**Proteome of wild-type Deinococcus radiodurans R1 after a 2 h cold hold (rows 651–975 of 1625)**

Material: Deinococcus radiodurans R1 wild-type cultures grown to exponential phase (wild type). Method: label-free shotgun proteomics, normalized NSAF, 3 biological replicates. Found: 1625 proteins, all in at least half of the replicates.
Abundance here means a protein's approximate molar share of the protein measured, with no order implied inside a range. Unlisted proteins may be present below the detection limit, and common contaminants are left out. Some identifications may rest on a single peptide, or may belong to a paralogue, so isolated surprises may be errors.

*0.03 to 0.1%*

| Gene name | Description |
| --- | --- |
| accA | Acetyl-coenzyme A carboxylase carboxyl transferase subunit alpha |
| accD | Acetyl-coenzyme A carboxylase carboxyl transferase subunit beta |
| acsA | Acetyl-coenzyme A synthetase |
| allB | Allantoinase |
| argB | Acetylglutamate kinase |
| argC1 | N-acetyl-gamma-glutamyl-phosphate/N-acetyl-gamma-aminoadipyl-phosphate reductase |
| argC2 | N-acetyl-gamma-glutamyl-phosphate reductase 2 |
| argF | Ornithine carbamoyltransferase |
| argJ | Arginine biosynthesis bifunctional protein ArgJ |
| argR | Arginine repressor |
| aroE | Shikimate dehydrogenase (NADP(+)) |
| atpD | V-type ATP synthase subunit D |
| atpE | V-type ATP synthase subunit E |
| atpI | V-type ATP synthase subunit I |
| carB | Carbamoyl phosphate synthase large chain |
| cinA | CinA-like protein |
| coaX | Type III pantothenate kinase |
| cobT | Nicotinate-nucleotide--dimethylbenzimidazole phosphoribosyltransferase |
| ddrB | Single-stranded DNA-binding protein DdrB |
| ddrD | DNA damage response protein D |
| DR_0001 | DNA polymerase III subunit beta |
| DR_0025 | Vancomycin B-type resistance protein VanW |
| DR_0028 | Aminotransferase, putative |
| DR_0030 | 2-oxo acid dehydrogenase, E1 component, beta subunit |
| DR_0041 | Single-stranded DNA-binding protein |
| DR_0050 | Damage-inducible protein DinB |
| DR_0066 | Aminoglycoside 3`-phosphotransferase |
| DR_0072 | Uncharacterized protein |
| DR_0074 | Transcriptional regulator, TetR family |
| DR_0094 | YbjN domain-containing protein |
| DR_0110 | GTP cyclohydrolase 1 type 2 homolog |
| DR_0112 | Glutamine cyclotransferase |
| DR_0146 | Uncharacterized protein |
| DR_0151 | NifS-related protein |
| DR_0158 | Branched-chain amino acid dehydrogenase |
| DR_0161 | Polysaccharide pyruvyl transferase domain-containing protein |
| DR_0165 | Acyl-peptide hydrolase, putative |
| DR_0182 | Glutamate synthase, small subunit |
| DR_0183 | Glutamate synthase, large subunit |
| DR_0190 | Uncharacterized protein |
| DR_0235 | 6-aminohexanoate-cyclic-dimer hydrolase |
| DR_0236 | Aminopeptidase |
| DR_0246 | Jag-related protein |
| DR_0268 | SsuA/THI5-like domain-containing protein |
| DR_0277 | Gluconolactonase, putative |
| DR_0279 | HotDog ACOT-type domain-containing protein |
| DR_0280 | Branched-chain amino acid ABC transporter, periplasmic amino acid-binding protein |
| DR_0288 | Uncharacterized protein |
| DR_0299 | Deoxyguanosine kinase/deoxyadenosine kinase subunit |
| DR_0340 | Folyl-polyglutamate synthetase |
| DR_0364 | Peptide ABC transporter, permease protein, putative |
| DR_0368 | AIM24 family protein |
| DR_0377 | L-serine dehydratase, alpha subunit |
| DR_0399 | Osteoblast specific factor 2-related protein |
| DR_0403 | Inosine-uridine preferring nucleoside hydrolase |
| DR_0405 | Alpha-dextran endo-1,6-alpha-glucosidase |
| DR_0434 | Cytochrome C6, putative |
| DR_0444 | Lipopolysaccharide biosynthesis protein, putative |
| DR_0450 | LmbE-related protein |
| DR_0451 | Glutamine synthase |
| DR_0467 | DNA-directed DNA polymerase |
| DR_0479 | Penicillin-binding protein 1 |
| DR_0508 | Mrr restriction system protein |
| DR_0549 | Replicative DNA helicase |
| DR_0551 | Glutaryl-CoA dehydrogenase, putative |
| DR_0560 | Thioredoxin domain-containing protein |
| DR_0568 | Purine/pyrimidine phosphoribosyltransferase-related protein |
| DR_0581 | Uncharacterized protein |
| DR_0585 | Aminopeptidase |
| DR_0613 | DUF1989 domain-containing protein |
| DR_0623 | Aspartate aminotransferase |
| DR_0654 | Proline iminopeptidase-related protein |
| DR_0694 | V-type ATP synthase subunit H |
| DR_0699 | V-type ATP synthase, F subunit |
| DR_0763 | N-acetyltransferase domain-containing protein |
| DR_0770 | Fimbrial assembly protein PilM, putative |
| DR_0782 | Endo-type 6-aminohexanoate oligomer hydrolase |
| DR_0787 | RNA-binding S4 domain-containing protein |
| DR_0797 | N-acetyltransferase domain-containing protein |
| DR_0822 | Oxidoreductase, short-chain dehydrogenase/reductase family |
| DR_0827 | Hydrolase, CbbY/CbbZ/GpH/YieH family |
| DR_0828 | Isocitrate lyase |
| DR_0832 | NAD(P)-binding domain-containing protein |
| DR_0853 | Gliding motility protein |
| DR_0903 | Uncharacterized protein |
| DR_0913 | Uncharacterized protein |
| DR_0918 | MoxR-related protein |
| DR_0927 | Sodium extrusion protein NatA |
| DR_0937 | Tetratricopeptide repeat family protein |
| DR_0938 | SPOR domain-containing protein |
| DR_0940 | Uncharacterized protein |
| DR_0946 | Peptidase M42 |
| DR_0947 | Isochorismatase-like domain-containing protein |
| DR_0973 | Gamma-carboxymuconolactone decarboxylase |
| DR_0987 | DNA-binding response regulator |
| DR_0990 | Acetoin utilization protein, putative |
| DR_0995 | Roadblock/LAMTOR2 domain-containing protein |
| DR_1017 | rRNA methylase |
| DR_1018 | Uncharacterized protein |
| DR_1072 | Acetyl-CoA acetyltransferase |
| DR_1085 | Methyltransferase type 11 domain-containing protein |
| DR_1097 | Phosphoglycerate mutase, putative |
| DR_1116 | Uncharacterized protein |
| DR_1122 | Prephenate dehydrogenase |
| DR_1138 | Uncharacterized protein |
| DR_1147 | Chorismate mutase/prephenate dehydratase |
| DR_1155 | Malate synthase, putative |
| DR_1171 | ATPase dynein-related AAA domain-containing protein |
| DR_1175 | Sensor histidine kinase/response regulator |
| DR_1180 | Lipoprotein |
| DR_1192 | Phosphatidate phosphatase APP1 catalytic domain-containing protein |
| DR_1194 | DUF1999 domain-containing protein |
| DR_1203 | LmbE-related protein |
| DR_1230 | DUF4388 domain-containing protein |
| DR_1233 | Pilin, type IV, putative |
| DR_1235 | Dynamin N-terminal domain-containing protein |
| DR_1255 | Acyl-CoA dehydrogenase |
| DR_1291 | D-3-phosphoglycerate dehydrogenase |
| DR_1292 | Molybdenum cofactor biosynthesis protein B |
| DR_1298 | Radical SAM core domain-containing protein |
| DR_1301 | Uncharacterized protein |
| DR_1321 | Signal peptidase I |
| DR_1329 | Cof-type HAD-IIB family hydrolase |
| DR_1333 | Beta-N-acetylhexosaminidase |
| DR_1350 | Aminotransferase, class V |
| DR_1361 | Endopeptidase-related protein |
| DR_1372 | Water stress and hypersensitive response domain-containing protein |
| DR_1375 | Glycosyl hydrolase, family 13 |
| DR_1377 | Amidase, putative |
| DR_1379 | Transcriptional repressor, TetR family |
| DR_1383 | Uncharacterized protein |
| DR_1390 | DUF1684 domain-containing protein |
| DR_1392 | Quinate 5-dehydrogenase |
| DR_1393 | Phosphoglycerate mutase, putative |
| DR_1395 | Geranylgeranyl diphosphate synthase |
| DR_1397 | N-formylglutamate amidohydrolase |
| DR_1415 | Ornithine aminotransferase, putative |
| DR_1418 | Response regulator |
| DR_1430 | Metallo-beta-lactamase-related protein |
| DR_1434 | Nucleotide-binding protein DR_1434 |
| DR_1465 | Uncharacterized protein |
| DR_1484 | Lipoprotein |
| DR_1536 | Serine protease, subtilase family |
| DR_1544 | Acyl-CoA dehydrogenase |
| DR_1578 | NYN domain-containing protein |
| DR_1590 | Coenzyme Q-binding protein COQ10 START domain-containing protein |
| DR_1616 | DUF1517 domain-containing protein |
| DR_1620 | Ketoacyl reductase, putative |
| DR_1632 | N-acetylmuramoyl-L-alanine amidase, putative |
| DR_1666 | Potassium uptake protein KtrA |
| DR_1692 | Long-chain fatty acid--CoA ligase |
| DR_1698 | tRNA-dihydrouridine(20/20a) synthase |
| DR_1700 | Daunorubicin C-13 ketoreductase |
| DR_1706 | Lipoprotein |
| DR_1708 | DUF11 domain-containing protein |
| DR_1714 | Uncharacterized protein |
| DR_1715 | Uncharacterized protein |
| DR_1717 | Far-related protein |
| DR_1740 | DUF4127 domain-containing protein |
| DR_1757 | NERD domain-containing protein |
| DR_1765 | Alkyl hydroperoxide reductase AhpD |
| DR_1775 | DNA helicase |
| DR_1803 | SnoaL-like domain-containing protein |
| DR_1808 | Deoxyguanosinetriphosphate triphosphohydrolase-like protein 2 |
| DR_1824 | Glucose-1-phosphate adenylyltransferase |
| DR_1857 | Organic hydroperoxide resistance protein |
| DR_1863 | Pilin biogenesis protein |
| DR_1891 | Tetratricopeptide repeat family protein |
| DR_1896 | Uncharacterized protein |
| DR_1905 | Transcriptional regulator, GntR family |
| DR_1915 | Serine aminopeptidase S33 domain-containing protein |
| DR_1938 | Oxidoreductase, short-chain dehydrogenase/reductase family |
| DR_1945 | Malonyl CoA-acyl carrier protein transacylase |
| DR_1986 | DegV domain-containing protein DR_1986 |
| DR_2036 | Trehalose synthase, putative |
| DR_2040 | Chromosome partitioning ATPase, putative, ParA family |
| DR_2041 | DUF403 domain-containing protein |
| DR_2042 | Circularly permuted ATP-grasp type 2 domain-containing protein |
| DR_2053 | Uncharacterized protein DR_2053 |
| DR_2076 | Metallo-beta-lactamase domain-containing protein |
| DR_2089 | Ferripyochelin-binding protein |
| DR_2095 | C-type cytochrome, putative |
| DR_2148 | Transcriptional regulator, TetR family |
| DR_2179 | Hydrocarbon-binding protein |
| DR_2181 | GTPase |
| DR_2185 | Uncharacterized protein |
| DR_2186 | O-acetylhomoserine (Thiol)-lyase/O-acetylserine (Thiol)-lyase |
| DR_2207 | Uncharacterized protein |
| DR_2213 | ATP-grasp domain-containing protein |
| DR_2216 | AIM24 family protein |
| DR_2224 | Tellurium resistance protein TerZ |
| DR_2234 | DAGKc domain-containing protein |
| DR_2237 | Uncharacterized protein |
| DR_2264 | Zinc metallohydrolase, glyoxalase II family |
| DR_2281 | DRBM domain-containing protein |
| DR_2319 | Organic solvent tolerance-like N-terminal domain-containing protein |
| DR_2331 | Calcineurin-like phosphoesterase domain-containing protein |
| DR_2333 | NADH oxidase-related protein |
| DR_2335 | DSBA-like thioredoxin domain-containing protein |
| DR_2342 | Uncharacterized protein |
| DR_2356 | MutT/nudix family protein |
| DR_2374 | Ribonucleoside-diphosphate reductase |
| DR_2376 | Transcriptional regulator, TetR family |
| DR_2391 | VWFA domain-containing protein |
| DR_2422 | Large-conductance mechanosensitive channel |
| DR_2423 | Carboxypeptidase |
| DR_2428 | Nudix hydrolase domain-containing protein |
| DR_2440 | NifR3 protein |
| DR_2444 | Nucleic acid-binding protein, putative, HRDC family |
| DR_2459 | Oxidoreductase, putative |
| DR_2515 | Zinc protease, putative |
| DR_2538 | Cytochrome P450 |
| DR_2540 | Amidohydrolase 3 domain-containing protein |
| DR_2548 | Probable transcriptional regulatory protein DR_2548 |
| DR_2553 | Carbohydrate kinase, putative |
| DR_2583 | Malate oxidoreductase |
| DR_2593 | Uncharacterized protein |
| DR_2595 | Oxidoreductase, short-chain dehydrogenase/reductase family |
| DR_2622 | Methyltransferase domain-containing protein |
| DR_2623 | Thioredoxin reductase |
| DR_A0001 | Chromosome partitioning ATPase, putative, ParA family |
| DR_A0003 | Succinate-semialdehyde dehydrogenase |
| DR_A0012 | Cobalamin biosynthesis protein CbiX |
| DR_A0022 | DUF3160 domain-containing protein |
| DR_A0038 | Rhamnosyltransferase, putative |
| DR_A0039 | Mannosyltransferase |
| DR_A0043 | Lipopolysaccharide biosynthesis protein, putative |
| DR_A0044 | dTDP-4-rhamnose reductase-related protein |
| DR_A0060 | AB hydrolase-1 domain-containing protein |
| DR_A0066 | N-acetylglucosamine-6-phosphate deacetylase |
| DR_A0120 | Luciferase-like domain-containing protein |
| DR_A0121 | Aminotransferase, class III |
| DR_A0124 | Calcineurin-like phosphoesterase domain-containing protein |
| DR_A0129 | Xanthine dehydrogenase accessory factor |
| DR_A0130 | Methyltransferase, putative |
| DR_A0137 | Amino acid ABC transporter, ATP-binding protein |
| DR_A0140 | Uncharacterized protein |
| DR_A0144 | Uncharacterized protein |
| DR_A0182 | Uncharacterized protein |
| DR_A0185 | Exopolyphosphatase |
| DR_A0188 | UvrABC system protein A |
| DR_A0195 | Oxidoreductase, short-chain dehydrogenase/reductase family |
| DR_A0200 | Oxidoreductase, short-chain dehydrogenase/reductase family |
| DR_A0203 | Oxidoreductase, putative |
| DR_A0204 | Response regulator |
| DR_A0231 | Oxidoreductase |
| DR_A0233 | Oxidoreductase, iron-sulfur subunit |
| DR_A0246 | Extracellular solute-binding protein, family 5 |
| DR_A0250 | Acyl-CoA dehydrogenase, putative |
| DR_A0251 | NADPH quinone oxidoreductase, putative |
| DR_A0263 | Branched-chain amino acid ABC transporter, periplasmic amino acid-binding protein |
| DR_A0275 | Cytochrome C6, putative |
| DR_A0304 | Rhodanese domain-containing protein |
| DR_A0325 | N-glycosidase F, putative |
| DR_A0333 | FraH-related protein |
| DR_A0334 | PPM-type phosphatase domain-containing protein |
| DR_A0360 | Threonine synthase |
| DR_A0367 | UDP-galactopyranose mutase |
| DR_A0369 | Uncharacterized protein |
| DR_B0009 | Cobyrinic acid A,C-diamide synthase |
| DR_B0026 | Sigma-B regulator RsbT |
| DR_B0029 | Sensor histidine kinase/response regulator |
| DR_B0031 | Antitoxin |
| DR_B0068 | Fibronectin type-III domain-containing protein |
| DR_B0073 | PTS system, fructose-specific IIBC component |
| DR_B0074 | 1-phosphofructokinase |
| DR_B0089 | Uncharacterized protein |
| DR_B0106 | HotDog ACOT-type domain-containing protein |
| DR_B0109 | Ribonucleoside-diphosphate reductase, beta chain |
| DR_C0027 | Uncharacterized protein |
| dxr | 1-deoxy-D-xylulose 5-phosphate reductoisomerase |
| fabH2 | Beta-ketoacyl-[acyl-carrier-protein] synthase III 2 |
| fmt | Methionyl-tRNA formyltransferase |
| folE | GTP cyclohydrolase 1 |
| gpsA | Glycerol-3-phosphate dehydrogenase [NAD(P)+] |
| guaD | Probable guanine deaminase |
| hflX | GTPase HflX |
| hisA | 1-(5-phosphoribosyl)-5-[(5-phosphoribosylamino)methylideneamino] imidazole-4-carboxamide isomerase |
| hisD | Histidinol dehydrogenase |
| hisI | Histidine biosynthesis bifunctional protein HisIE |
| hisS | Histidine--tRNA ligase |
| hisZ | ATP phosphoribosyltransferase regulatory subunit |
| hutU | Urocanate hydratase |
| ispF | 2-C-methyl-D-erythritol 2,4-cyclodiphosphate synthase |
| leuD2 | 3-isopropylmalate dehydratase small subunit 2 |
| ligA | DNA ligase |
| lipB | Octanoyltransferase |
| lysK | [LysW]-lysine hydrolase |
| map | Methionine aminopeptidase |
| mnmA | tRNA-specific 2-thiouridylase MnmA |
| mnmE | tRNA modification GTPase MnmE |
| mqnA | Chorismate dehydratase |
| mqnC | Cyclic dehypoxanthine futalosine synthase |
| mrp | Iron-sulfur cluster carrier protein |
| murA | UDP-N-acetylglucosamine 1-carboxyvinyltransferase |
| murC | UDP-N-acetylmuramate--L-alanine ligase |
| murE | UDP-N-acetylmuramyl-tripeptide synthetase |
| murI | Glutamate racemase |
| panD | Aspartate 1-decarboxylase |
| pcp | Pyrrolidone-carboxylate peptidase |
| polA | DNA polymerase I |
| ppsA | Phosphoenolpyruvate synthase |
| prmA | Ribosomal protein L11 methyltransferase |
| proA | Gamma-glutamyl phosphate reductase |
| psuG | Pseudouridine-5'-phosphate glycosidase |
| pth | Peptidyl-tRNA hydrolase |
| purQ | Phosphoribosylformylglycinamidine synthase subunit PurQ |
| queA | S-adenosylmethionine:tRNA ribosyltransferase-isomerase |
| rbfA | Ribosome-binding factor A |
| rex | Redox-sensing transcriptional repressor Rex |
| rlmN | Probable dual-specificity RNA methyltransferase RlmN |
| rph | Ribonuclease PH |
| rpmB | Large ribosomal subunit protein bL28 |
| rtcB | RNA-splicing ligase RtcB |
| ruvB | Holliday junction branch migration complex subunit RuvB |
| tdh | L-threonine 3-dehydrogenase |
| topA | DNA topoisomerase 1 |
| trmJ | tRNA (cytidine/uridine-2'-O-)-methyltransferase TrmJ |
| trpA | Tryptophan synthase alpha chain |
| ttcA | tRNA-cytidine(32) 2-sulfurtransferase |
| tyrS | Tyrosine--tRNA ligase |
| udk | Uridine kinase |
| uvrA | UvrABC system protein A |
| uvrB | UvrABC system protein B |
| yidC | Membrane protein insertase YidC |